Streptomyces coelicolor SCO0405 SAM-dependent methyltransferase

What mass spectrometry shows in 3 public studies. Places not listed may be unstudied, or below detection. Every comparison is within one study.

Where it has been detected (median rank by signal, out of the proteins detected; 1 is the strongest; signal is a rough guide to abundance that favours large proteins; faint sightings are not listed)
• cultured cells — no. 1100 of 1800 (3 studies)

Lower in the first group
• Streptomyces coelicolor colonies grown on SFM agar | strain 2H1A vs wild type | 1.6-fold (n=3)
• Streptomyces coelicolor colonies grown on SFM agar | strain 8H1B vs wild type | 1.6-fold (n=3)